Rhbdf1 – Inactive rhomboid protein 1, Rattus norvegicus [Q499S9]

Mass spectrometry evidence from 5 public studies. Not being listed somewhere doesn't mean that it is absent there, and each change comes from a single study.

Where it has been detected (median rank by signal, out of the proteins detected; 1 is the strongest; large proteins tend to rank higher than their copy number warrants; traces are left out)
* bone marrow mesenchymal stromal cells: #1500 of 7300 (1 study)
* spinal cord: #3100 of 6000 (2 studies, 3000 to 3200)

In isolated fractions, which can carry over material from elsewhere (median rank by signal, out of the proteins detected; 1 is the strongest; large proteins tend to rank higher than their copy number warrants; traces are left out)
* L6 myoblasts, membranes: #1000 of 6200 (1 study)

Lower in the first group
* 3 days of differentiation vs undifferentiated myoblasts, in membrane-enriched fraction of rat L6 myoblast cell line differentiated into myotubes: 1.4-fold (n=3)
* 7-day myotubes vs undifferentiated myoblasts, in membrane-enriched fraction of rat L6 myoblast cell line differentiated into myotubes: 1.8-fold (n=3)

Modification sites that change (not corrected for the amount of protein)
* S11 phosphorylation (Q499S9): thapsigargin vs untreated, in differentiated rat L6 myotubes: 1.7-fold higher (n=4)
* S8 phosphorylation (Q499S9): thapsigargin vs untreated, in differentiated rat L6 myotubes: 1.7-fold higher (n=4)
* T80 phosphorylation (Q499S9): TPA vs untreated, in differentiated rat L6 myotubes: 2.4-fold higher (n=3)